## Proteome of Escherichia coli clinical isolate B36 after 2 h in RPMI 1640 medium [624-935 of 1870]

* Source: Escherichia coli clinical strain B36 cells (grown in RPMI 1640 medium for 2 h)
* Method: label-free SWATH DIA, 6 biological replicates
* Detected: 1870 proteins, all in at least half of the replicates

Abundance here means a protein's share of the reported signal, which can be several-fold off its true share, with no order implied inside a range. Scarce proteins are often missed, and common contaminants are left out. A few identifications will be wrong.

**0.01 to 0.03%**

| symbol | protein |
| --- | --- |
| accB | Biotin carboxyl carrier protein of acetyl-CoA carboxylase |
| apt | Adenine phosphoribosyltransferase |
| araF | L-arabinose-binding periplasmic protein |
| argT | Lysine/arginine/ornithine-binding periplasmic protein |
| aroB | 3-dehydroquinate synthase |
| aroK | Shikimate kinase 1 |
| astA | Arginine N-succinyltransferase |
| baeR | Transcriptional regulatory protein BaeR |
| bcsB | Cyclic di-GMP-binding protein |
| bglA | 6-phospho-beta-glucosidase BglA |
| bglX | Periplasmic beta-glucosidase |
| bioD2 | ATP-dependent dethiobiotin synthetase BioD 2 |
| btuE | Thioredoxin/glutathione peroxidase BtuE |
| cdd | Cytidine deaminase |
| cfa | Cyclopropane-fatty-acyl-phospholipid synthase |
| chpB | Endoribonuclease toxin ChpB |
| chrR | Quinone reductase |
| cmk | Cytidylate kinase |
| cobB | NAD-dependent protein deacylase |
| cspA | Cold shock protein CspA |
| cusB | Cation efflux system protein CusB |
| cyoA | Cytochrome bo(3) ubiquinol oxidase subunit 2 |
| cysB | HTH-type transcriptional regulator CysB |
| cysE | Serine acetyltransferase |
| cysH | Phosphoadenosine 5'-phosphosulfate reductase |
| cysJ | Sulfite reductase [NADPH] flavoprotein alpha-component |
| cysP | Thiosulfate-binding protein |
| darP | Dual-action ribosomal maturation protein DarP |
| dcp | Dipeptidyl carboxypeptidase |
| dcyD | D-cysteine desulfhydrase |
| deaD | ATP-dependent RNA helicase DeaD |
| dhaM | PEP-dependent dihydroxyacetone kinase, phosphoryl donor subunit DhaM |
| dld | Quinone-dependent D-lactate dehydrogenase |
| dnaN | Beta sliding clamp |
| dsbC | Thiol:disulfide interchange protein DsbC |
| dut | Deoxyuridine 5'-triphosphate nucleotidohydrolase |
| dxs | 1-deoxy-D-xylulose-5-phosphate synthase |
| elaA | Protein ElaA |
| elbB | Glyoxalase ElbB |
| engB | Probable GTP-binding protein EngB |
| erfK | Probable L,D-transpeptidase ErfK/SrfK |
| erpA | Iron-sulfur cluster insertion protein ErpA |
| fabA | 3-hydroxydecanoyl-[acyl-carrier-protein] dehydratase |
| fadD | Long-chain-fatty-acid--CoA ligase |
| fadE | Acyl-coenzyme A dehydrogenase |
| fdhE | Protein FdhE |
| fic | Probable protein adenylyltransferase Fic |
| fmt | Methionyl-tRNA formyltransferase |
| folA | Dihydrofolate reductase |
| fre | NAD(P)H-flavin reductase |
| fruA | PTS system fructose-specific EIIB'BC component |
| fruB | Multiphosphoryl transfer protein |
| ftsA | Cell division protein FtsA |
| fucO | Lactaldehyde reductase |
| fumA | Fumarate hydratase class I, aerobic |
| fumB | Fumarate hydratase class I, anaerobic |
| galK | Galactokinase |
| gcd | Quinoprotein glucose dehydrogenase |
| glcG | Protein GlcG |
| glgB | 1,4-alpha-glucan branching enzyme GlgB |
| glnB | Nitrogen regulatory protein P-II 1 |
| glnQ | Glutamine transport ATP-binding protein GlnQ |
| glpA | Anaerobic glycerol-3-phosphate dehydrogenase subunit A |
| glpB | Anaerobic glycerol-3-phosphate dehydrogenase subunit B |
| gltD | Glutamate synthase [NADPH] small chain |
| gmk | Guanylate kinase |
| gph | Phosphoglycolate phosphatase |
| gpr | L-glyceraldehyde 3-phosphate reductase |
| gstB | Glutathione S-transferase GstB |
| gutQ | Arabinose 5-phosphate isomerase GutQ |
| hemC | Porphobilinogen deaminase |
| hemH | Ferrochelatase |
| hflX | GTPase HflX |
| hpt | Hypoxanthine phosphoribosyltransferase |
| hrpA | ATP-dependent RNA helicase HrpA |
| hscA | Chaperone protein HscA |
| hsdM | Type I restriction enzyme EcoKI methylase subunit |
| hslV | ATP-dependent protease subunit HslV |
| hyaA | Hydrogenase-1 small chain |
| hybC | Hydrogenase-2 large chain |
| ihfB | Integration host factor subunit beta |
| kdgR | HTH-type transcriptional regulator KdgR |
| kdpE | KDP operon transcriptional regulatory protein KdpE |
| lepA | Elongation factor 4 |
| ligA | DNA ligase |
| lolA | Outer-membrane lipoprotein carrier protein |
| lptB | Lipopolysaccharide export system ATP-binding protein LptB |
| lptE | LPS-assembly lipoprotein LptE |
| lpxA | Acyl-[acyl-carrier-protein]--UDP-N-acetylglucosamine O-acyltransferase |
| ltaE | Low specificity L-threonine aldolase |
| lysC | Lysine-sensitive aspartokinase 3 |
| malK | Maltose/maltodextrin import ATP-binding protein MalK |
| map | Methionine aminopeptidase |
| mdoD | Glucans biosynthesis protein D |
| metE | 5-methyltetrahydropteroyltriglutamate--homocysteine methyltransferase |
| miaA | tRNA dimethylallyltransferase |
| miaB | tRNA-2-methylthio-N(6)-dimethylallyladenosine synthase |
| minE | Cell division topological specificity factor |
| mlaD | Intermembrane phospholipid transport system binding protein MlaD |
| mnmC | tRNA 5-methylaminomethyl-2-thiouridine biosynthesis bifunctional protein MnmC |
| moeA | Molybdopterin molybdenumtransferase |
| mog | Molybdopterin adenylyltransferase |
| mppA | Periplasmic murein peptide-binding protein MppA |
| mprA | Transcriptional repressor MprA |
| mrcB | Penicillin-binding protein 1B |
| msrA | Peptide methionine sulfoxide reductase MsrA |
| msrB | Peptide methionine sulfoxide reductase MsrB |
| mug | G/U mismatch-specific DNA glycosylase |
| mukB | Chromosome partition protein MukB |
| murE | UDP-N-acetylmuramoyl-L-alanyl-D-glutamate--2,6-diaminopimelate ligase |
| murF | UDP-N-acetylmuramoyl-tripeptide--D-alanyl-D-alanine ligase |
| murG | UDP-N-acetylglucosamine--N-acetylmuramyl-(pentapeptide) pyrophosphoryl-undecaprenol N-acetylglucosamine transferase |
| mutS | DNA mismatch repair protein MutS |
| nagD | Ribonucleotide monophosphatase NagD |
| nagE | PTS system N-acetylglucosamine-specific EIICBA component |
| nanM | N-acetylneuraminate epimerase |
| narL | Nitrate/nitrite response regulator protein NarL |
| ndh | Type II NADH:quinone oxidoreductase |
| nikA | Nickel-binding periplasmic protein |
| nuoE | NADH-quinone oxidoreductase subunit E |
| nuoI | NADH-quinone oxidoreductase subunit I |
| nusB | Transcription antitermination protein NusB |
| obgE | GTPase ObgE/CgtA |
| orn | Oligoribonuclease |
| parC | DNA topoisomerase 4 subunit A |
| pflA | Pyruvate formate-lyase 1-activating enzyme |
| pntA | NAD(P) transhydrogenase subunit alpha |
| ppsR | Phosphoenolpyruvate synthase regulatory protein |
| ppx | Exopolyphosphatase |
| pqiB | Intermembrane transport protein PqiB |
| prfC | Peptide chain release factor RF3 |
| proB | Glutamate 5-kinase |
| prpE | Propionate--CoA ligase |
| pspA | Phage shock protein A |
| pstB | Phosphate import ATP-binding protein PstB |
| pth | Peptidyl-tRNA hydrolase |
| ptrA | Protease 3 |
| ptsP | Phosphoenolpyruvate-dependent phosphotransferase system |
| purE | N5-carboxyaminoimidazole ribonucleotide mutase |
| purU | Formyltetrahydrofolate deformylase |
| pxpC | 5-oxoprolinase subunit C |
| pyrC | Dihydroorotase |
| pyrD | Dihydroorotate dehydrogenase (quinone) |
| pyrI | Aspartate carbamoyltransferase regulatory chain |
| qmcA | Protein QmcA |
| rbfA | 30S ribosome-binding factor |
| rcsB | Transcriptional regulatory protein RcsB |
| recB | RecBCD enzyme subunit RecB |
| rfbA | Glucose-1-phosphate thymidylyltransferase 1 |
| rfbB | dTDP-glucose 4,6-dehydratase 1 |
| rfbC | dTDP-4-dehydrorhamnose 3,5-epimerase |
| rfbD | dTDP-4-dehydrorhamnose reductase |
| ribB | 3,4-dihydroxy-2-butanone 4-phosphate synthase |
| rlmB | 23S rRNA (guanosine-2'-O-)-methyltransferase RlmB |
| rlpA | Endolytic peptidoglycan transglycosylase RlpA |
| rluD | Ribosomal large subunit pseudouridine synthase D |
| rnc | Ribonuclease 3 |
| rpmE | Large ribosomal subunit protein bL31 |
| rseB | Sigma-E factor regulatory protein RseB |
| rsmC | Ribosomal RNA small subunit methyltransferase C |
| rsmH | Ribosomal RNA small subunit methyltransferase H |
| sdaA | L-serine dehydratase 1 |
| sdhD | Succinate dehydrogenase hydrophobic membrane anchor subunit |
| slyA | Transcriptional regulator SlyA |
| sohB | Probable protease SohB |
| sopA | Protein SopA |
| sopB | Protein SopB |
| sspB | Stringent starvation protein B |
| suhB | Nus factor SuhB |
| trhP | tRNA hydroxylation protein P |
| trmB | tRNA (guanine-N(7)-)-methyltransferase |
| tsx | Nucleoside-specific channel-forming protein Tsx |
| tyrB | Aromatic-amino-acid aminotransferase |
| tyrR | HTH-type transcriptional regulatory protein TyrR |
| ubiE | Ubiquinone/menaquinone biosynthesis C-methyltransferase UbiE |
| ucpA | Oxidoreductase UcpA |
| ushA | Protein UshA |
| wzzB | Chain length determinant protein |
| yahK | Aldehyde reductase YahK |
| ybaB | Nucleoid-associated protein YbaB |
| ybhC | Putative acyl-CoA thioester hydrolase YbhC |
| ybhG | UPF0194 membrane protein YbhG |
| ybiT | Probable ATP-binding protein YbiT |
| yceB | Uncharacterized lipoprotein YceB |
| ychN | Protein YchN |
| ycjY | Uncharacterized protein YcjY |
| ydcH | Uncharacterized protein YdcH |
| yeaY | Uncharacterized lipoprotein YeaY |
| yebE | Inner membrane protein YebE |
| yecA | Uncharacterized protein YecA |
| yejK | Nucleoid-associated protein YejK |
| yfcH | Epimerase family protein YfcH |
| yfeX | Dye-decolorizing peroxidase YfeX |
| yfgM | Ancillary SecYEG translocon subunit |
| yfiF | Uncharacterized tRNA/rRNA methyltransferase YfiF |
| yggN | Uncharacterized protein YggN |
| yghU | Disulfide-bond oxidoreductase YghU |
| ygiB | UPF0441 protein YgiB |
| ygiF | Inorganic triphosphatase |
| yhbS | Uncharacterized N-acetyltransferase YhbS |
| yhgF | Protein YhgF |
| yhjJ | Protein YhjJ |
| yiaF | Uncharacterized protein YiaF |
| yibN | Uncharacterized protein YibN |
| yibT | Uncharacterized protein YibT |
| yicH | AsmA family protein YicH |
| yidA | Sugar phosphatase YidA |
| yidB | Uncharacterized protein YidB |
| yiiM | Protein YiiM |
| yiiS | UPF0381 protein YiiS |
| yjdC | HTH-type transcriptional regulator YjdC |
| ynfD | Uncharacterized protein YnfD |
| yodD | Uncharacterized protein YodD |
| yrdA | Protein YrdA |
| ytfJ | Uncharacterized protein YtfJ |

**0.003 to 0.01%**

| gene | protein |
| --- | --- |
| alaC | Glutamate-pyruvate aminotransferase AlaC |
| amyA | Cytoplasmic alpha-amylase |
| arcB | Aerobic respiration control sensor protein ArcB |
| aroA | 3-phosphoshikimate 1-carboxyvinyltransferase |
| aroH | Phospho-2-dehydro-3-deoxyheptonate aldolase, Trp-sensitive |
| artP | Arginine transport ATP-binding protein ArtP |
| astB | N-succinylarginine dihydrolase |
| blc | Outer membrane lipoprotein Blc |
| coaBC | Coenzyme A biosynthesis bifunctional protein CoaBC |
| corA | Magnesium transport protein CorA |
| cra | Catabolite repressor/activator |
| creA | Protein CreA |
| dadA | D-amino acid dehydrogenase |
| dadX | Alanine racemase, catabolic |
| dapB | 4-hydroxy-tetrahydrodipicolinate reductase |
| ddlB | D-alanine--D-alanine ligase B |
| dhaK | PEP-dependent dihydroxyacetone kinase, dihydroxyacetone-binding subunit DhaK |
| dmsA | Dimethyl sulfoxide reductase DmsA |
| dsbG | Thiol:disulfide interchange protein DsbG |
| fadA | 3-ketoacyl-CoA thiolase FadA |
| fdoH | Formate dehydrogenase-O iron-sulfur subunit |
| fnr | Fumarate and nitrate reduction regulatory protein |
| folD | Bifunctional protein FolD |
| fumC | Fumarate hydratase class II |
| galT | Galactose-1-phosphate uridylyltransferase |
| glnG | DNA-binding transcriptional regulator NtrC |
| glpX | Fructose-1,6-bisphosphatase 1 class 2 |
| gss | Bifunctional glutathionylspermidine synthetase/amidase |
| hemB | Delta-aminolevulinic acid dehydratase |
| hypB | Hydrogenase maturation factor HypB |
| iadA | Isoaspartyl dipeptidase |
| ispB | Octaprenyl diphosphate synthase |
| kdsD | Arabinose 5-phosphate isomerase KdsD |
| lamB | Maltoporin |
| ldcC | Constitutive lysine decarboxylase |
| lolB | Outer-membrane lipoprotein LolB |
| metJ | Met repressor |
| minC | Septum site-determining protein MinC |
| murC | UDP-N-acetylmuramate--L-alanine ligase |
| narJ | Nitrate reductase molybdenum cofactor assembly chaperone NarJ |
| narY | Respiratory nitrate reductase 2 beta chain |
| nnr | Bifunctional NAD(P)H-hydrate repair enzyme Nnr |
| nuoA | NADH-quinone oxidoreductase subunit A |
| ompX | Outer membrane protein X |
| oxyR | DNA-binding transcriptional dual regulator OxyR |
| patD | Gamma-aminobutyraldehyde dehydrogenase |
| pdxH | Pyridoxine/pyridoxamine 5'-phosphate oxidase |
| pepE | Peptidase E |
| phoU | Phosphate-specific transport system accessory protein PhoU |
| pntB | NAD(P) transhydrogenase subunit beta |
| potF | Putrescine-binding periplasmic protein PotF |
| ppnP | Pyrimidine/purine nucleoside phosphorylase |
| preT | NAD-dependent dihydropyrimidine dehydrogenase subunit PreT |
| psd | Phosphatidylserine decarboxylase proenzyme |
| pspE | Thiosulfate sulfurtransferase PspE |
| pyrF | Orotidine 5'-phosphate decarboxylase |
| rapZ | RNase adapter protein RapZ |
| rdgB | dITP/XTP pyrophosphatase |
| relA | GTP pyrophosphokinase |
| rhmR | Uncharacterized HTH-type transcriptional regulator RhmR |
| rihA | Pyrimidine-specific ribonucleoside hydrolase RihA |
| rlmJ | Ribosomal RNA large subunit methyltransferase J |
| rlmL | Ribosomal RNA large subunit methyltransferase K/L |
| rng | Ribonuclease G |
| roxA | Ribosomal protein uL16 3-hydroxylase |
| rsmD | Ribosomal RNA small subunit methyltransferase D |
| selA | L-seryl-tRNA(Sec) selenium transferase |
| solA | N-methyl-L-tryptophan oxidase |
| speE | Polyamine aminopropyltransferase |
| tam | Trans-aconitate 2-methyltransferase |
| tamB | Translocation and assembly module subunit TamB |
| tatA | Sec-independent protein translocase protein TatA |
| tesB | Acyl-CoA thioesterase 2 |
| ubiF | 3-demethoxyubiquinol 3-hydroxylase |
| yagU | Inner membrane protein YagU |
| yceF | 7-methyl-GTP pyrophosphatase |
| yciI | Protein YciI |
| yciK | Uncharacterized oxidoreductase YciK |
| ydgJ | Uncharacterized oxidoreductase YdgJ |
| yeaO | Uncharacterized protein YeaO |
| yebV | Uncharacterized protein YebV |
| yeiP | Elongation factor P-like protein |
| yfcF | Glutathione S-transferase YfcF |
| yfdK | Uncharacterized protein YfdK |
| yfeY | Uncharacterized protein YfeY |
| yfhM | Alpha-2-macroglobulin |
| yggX | Probable Fe(2+)-trafficking protein |
| ygiC | Putative acid--amine ligase YgiC |
| ygiM | Uncharacterized protein YgiM |
| yibL | Uncharacterized protein YibL |
| yjeI | Uncharacterized protein YjeI |
| yjhG | D-xylonate dehydratase YjhG |
| yncE | Uncharacterized protein YncE |
| yraR | Putative NAD(P)-binding protein YraR |
| ysgA | Putative carboxymethylenebutenolidase |
| ytfE | Iron-sulfur cluster repair protein YtfE |
| zapA | Cell division protein ZapA |